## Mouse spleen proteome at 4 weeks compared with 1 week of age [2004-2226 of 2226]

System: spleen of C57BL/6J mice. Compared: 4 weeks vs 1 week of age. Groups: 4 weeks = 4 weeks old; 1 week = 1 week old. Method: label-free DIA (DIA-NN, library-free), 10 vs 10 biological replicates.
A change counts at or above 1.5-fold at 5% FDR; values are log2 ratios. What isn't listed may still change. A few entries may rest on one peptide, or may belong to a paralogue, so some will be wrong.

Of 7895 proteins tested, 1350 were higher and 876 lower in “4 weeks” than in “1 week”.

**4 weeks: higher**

| Gene | Log2 ratio | Consistent replicates |
| --- | --- | --- |
| Slpi | +0.7 | 10/10 |
| Pgm1 | +0.7 | 10/10 |
| Stim1 | +0.7 | 10/10 |
| Gbp5 | +0.7 | 10/10 |
| Cxcl5 | +0.7 | 10/10 |
| Thbd | +0.7 | 10/10 |
| Tpm3 | +0.7 | 10/10 |
| Cdkn1b | +0.7 | 10/10 |
| Acad10 | +0.7 | 10/10 |
| Renbp | +0.7 | 10/10 |
| Cndp2 | +0.7 | 10/10 |
| Lcp2 | +0.7 | 10/10 |
| C1qa | +0.7 | 10/10 |
| Otulin | +0.7 | 10/10 |
| Parp14 | +0.7 | 10/10 |
| Vwa5a | +0.7 | 10/10 |
| Actbl2 | +0.7 | 9/10 |
| Csf1r | +0.7 | 10/10 |
| Phf8 | +0.7 | 8/8 |
| Myh9 | +0.7 | 10/10 |
| Pfn1 | +0.7 | 10/10 |
| Itprip | +0.7 | 10/10 |
| Dffa | +0.7 | 10/10 |
| Dclk1 | +0.7 | 10/10 |
| Enpp4 | +0.7 | 10/10 |
| Ephb2 | +0.7 | 4/4 |
| Diaph2 | +0.7 | 10/10 |
| Cd300lf | +0.7 | 10/10 |
| Mtmr12 | +0.7 | 10/10 |
| Fam3c | +0.7 | 10/10 |
| Tnfaip8 | +0.7 | 10/10 |
| Snx30 | +0.7 | 10/10 |
| Uvrag | +0.7 | 10/10 |
| Hk3 | +0.7 | 10/10 |
| Pkn1 | +0.7 | 10/10 |
| Apc2 | +0.7 | 6/6 |
| Snap29 | +0.7 | 10/10 |
| Cdk5 | +0.7 | 10/10 |
| Uprt | +0.7 | 10/10 |
| Pank1 | +0.7 | 6/7 |
| Derpc | +0.7 | 10/10 |
| Dbt | +0.7 | 10/10 |
| Alg10b | +0.7 | 9/10 |
| Inf2 | +0.7 | 10/10 |
| Ilvbl | +0.7 | 10/10 |
| Zbtb8os | +0.7 | 10/10 |
| Rab10 | +0.7 | 10/10 |
| Matk | +0.7 | 10/10 |
| Cyth1 | +0.7 | 10/10 |
| Map2k6 | +0.7 | 10/10 |
| Ctsa | +0.7 | 10/10 |
| Serpine2 | +0.7 | 10/10 |
| Tmod3 | +0.7 | 10/10 |
| Tmem167a | +0.7 | 10/10 |
| Tada2b | +0.7 | 5/5 |
| Lmbrd2 | +0.7 | 7/7 |
| Flii | +0.7 | 10/10 |
| Abcc3 | +0.7 | 10/10 |
| Fkbp5 | +0.7 | 10/10 |
| Leng1 | +0.7 | 10/10 |
| Gmppa | +0.7 | 10/10 |
| Hps3 | +0.7 | 10/10 |
| Itgb3 | +0.7 | 10/10 |
| Runx1 | +0.7 | 10/10 |
| Itih4 | +0.7 | 10/10 |
| Tpte | +0.7 | 5/5 |
| Myh11 | +0.7 | 10/10 |
| Krit1 | +0.7 | 10/10 |
| Washc2 | +0.7 | 10/10 |
| Abi1 | +0.7 | 10/10 |
| Rala | +0.7 | 10/10 |
| Szrd1 | +0.7 | 6/6 |
| Sec11a | +0.7 | 10/10 |
| Ppp3ca | +0.7 | 10/10 |
| Pdp1 | +0.7 | 10/10 |
| Gstt3 | +0.7 | 10/10 |
| Gnai2 | +0.7 | 10/10 |
| Npnt | +0.7 | 10/10 |
| Uckl1 | +0.7 | 10/10 |
| Bdh1 | +0.7 | 10/10 |
| Oxct1 | +0.7 | 10/10 |
| Pfn3 | +0.7 | 10/10 |
| Scamp3 | +0.7 | 10/10 |
| Dtx3l | +0.7 | 10/10 |
| Thbs1 | +0.7 | 10/10 |
| Pxmp4 | +0.7 | 3/3 |
| C3 | +0.7 | 10/10 |
| Ptdss1 | +0.6 | 10/10 |
| Nedd4l | +0.6 | 10/10 |
| Tigar | +0.6 | 10/10 |
| Cdipt | +0.6 | 10/10 |
| Rbbp9 | +0.6 | 10/10 |
| Slc37a2 | +0.6 | 10/10 |
| Pou2f1 | +0.6 | 10/10 |
| Ppm1e | +0.6 | 10/10 |
| Becn1 | +0.6 | 10/10 |
| Hsf1 | +0.6 | 10/10 |
| Tubb2b | +0.6 | 10/10 |
| Rdh14 | +0.6 | 10/10 |
| Abcd1 | +0.6 | 10/10 |
| Ptms | +0.6 | 10/10 |
| Capn2 | +0.6 | 10/10 |
| P2rx1 | +0.6 | 10/10 |
| Gmppb | +0.6 | 10/10 |
| Nagk | +0.6 | 10/10 |
| Kif5a | +0.6 | 7/7 |
| Cyb561a3 | +0.6 | 8/10 |
| Mtch2 | +0.6 | 10/10 |
| Pik3r4 | +0.6 | 10/10 |
| Ppcdc | +0.6 | 8/8 |
| Fhl3 | +0.6 | 10/10 |
| Mvp | +0.6 | 10/10 |
| Cgnl1 | +0.6 | 10/10 |
| Yes1 | +0.6 | 10/10 |
| Mapre3 | +0.6 | 9/10 |
| Kcnab2 | +0.6 | 10/10 |
| Pros1 | +0.6 | 10/10 |
| Dgcr6 | +0.6 | 10/10 |
| Myl9 | +0.6 | 10/10 |
| Ppp1r14a | +0.6 | 9/10 |
| Src | +0.6 | 10/10 |
| Anxa11 | +0.6 | 10/10 |
| Pik3r1 | +0.6 | 10/10 |
| Vsir | +0.6 | 10/10 |
| Nfatc3 | +0.6 | 10/10 |
| Cblb | +0.6 | 10/10 |
| Prkar1a | +0.6 | 10/10 |
| Tagln2 | +0.6 | 10/10 |
| Washc5 | +0.6 | 10/10 |
| Phf2 | +0.6 | 10/10 |
| Nudt15 | +0.6 | 10/10 |
| Als2 | +0.6 | 8/8 |
| Gna13 | +0.6 | 10/10 |
| Bloc1s1 | +0.6 | 10/10 |
| Cox7a2 | +0.6 | 10/10 |
| Dhrs7 | +0.6 | 10/10 |
| Parp9 | +0.6 | 10/10 |
| Cd68 | +0.6 | 10/10 |
| Sash1 | +0.6 | 10/10 |
| Mthfs | +0.6 | 10/10 |
| Saraf | +0.6 | 9/9 |
| Naxe | +0.6 | 10/10 |
| Myl6 | +0.6 | 10/10 |
| Arhgdia | +0.6 | 10/10 |
| Capza1 | +0.6 | 10/10 |
| Sub1 | +0.6 | 9/10 |
| Snx2 | +0.6 | 10/10 |
| Slc12a9 | +0.6 | 10/10 |
| F5 | +0.6 | 10/10 |
| Pgghg | +0.6 | 10/10 |
| Proser2 | +0.6 | 7/7 |
| Mrtfa | +0.6 | 7/7 |
| Smg8 | +0.6 | 10/10 |
| Etnk1 | +0.6 | 10/10 |
| Vwa1 | +0.6 | 10/10 |
| Unc45a | +0.6 | 10/10 |
| Cers4 | +0.6 | 6/6 |
| Rit1 | +0.6 | 10/10 |
| Chil3 | +0.6 | 10/10 |
| Trip10 | +0.6 | 10/10 |
| Heg1 | +0.6 | 10/10 |
| Rnpep | +0.6 | 10/10 |
| Serpinf1 | +0.6 | 10/10 |
| Itpk1 | +0.6 | 8/9 |
| Ppp1r21 | +0.6 | 10/10 |
| Fgfr1op2 | +0.6 | 10/10 |
| Arl1 | +0.6 | 10/10 |
| Muc6 | +0.6 | 10/10 |
| Slc6a18 | +0.6 | 6/6 |
| Trim26 | +0.6 | 9/9 |
| Serpinb6 | +0.6 | 10/10 |
| Acta1 | +0.6 | 10/10 |
| Lmnb2 | +0.6 | 10/10 |
| Casp8 | +0.6 | 10/10 |
| Aldh3b1 | +0.6 | 10/10 |
| Aacs | +0.6 | 10/10 |
| Epb41l3 | +0.6 | 10/10 |
| Daxx | +0.6 | 10/10 |
| Sidt2 | +0.6 | 9/10 |
| Khnyn | +0.6 | 10/10 |
| Cryl1 | +0.6 | 10/10 |
| Dpysl2 | +0.6 | 10/10 |
| Ggt5 | +0.6 | 10/10 |
| Itga2b | +0.6 | 10/10 |
| Faim | +0.6 | 10/10 |
| Arfip1 | +0.6 | 10/10 |
| Skap2 | +0.6 | 10/10 |
| Mmp8 | +0.6 | 10/10 |
| Cyfip1 | +0.6 | 10/10 |
| Borcs6 | +0.6 | 9/10 |
| Hpgd | +0.6 | 10/10 |
| Bcl10 | +0.6 | 10/10 |
| Ano6 | +0.6 | 10/10 |
| Plekhm1 | +0.6 | 9/9 |
| Limch1 | +0.6 | 10/10 |
| Atox1 | +0.6 | 10/10 |
| Plekha5 | +0.6 | 9/10 |
| Fam168a | +0.6 | 8/8 |
| Pcca | +0.6 | 10/10 |
| Ferry3 | +0.6 | 10/10 |
| Washc1 | +0.6 | 10/10 |
| Scamp2 | +0.6 | 10/10 |
| Inpp5a | +0.6 | 10/10 |
| Lypla1 | +0.6 | 10/10 |
| Naglu | +0.6 | 10/10 |
| Tfam | +0.6 | 10/10 |
| Utrn | +0.6 | 10/10 |
| Zfyve26 | +0.6 | 10/10 |
| Adprs | +0.6 | 10/10 |
| Tagln | +0.6 | 10/10 |
| Fermt2 | +0.6 | 10/10 |
| B4galnt1 | +0.6 | 10/10 |
| Litaf | +0.6 | 10/10 |
| Gbp7 | +0.6 | 10/10 |
| Chmp1b1 | +0.6 | 10/10 |
| Tgfb1i1 | +0.6 | 10/10 |
| Znf318 | +0.6 | 10/10 |
| Gigyf1 | +0.6 | 9/9 |
| Arap1 | +0.6 | 10/10 |
| Vamp4 | +0.6 | 10/10 |
| Borcs8 | +0.6 | 7/7 |
| Akap13 | +0.6 | 10/10 |
| Slc12a6 | +0.6 | 10/10 |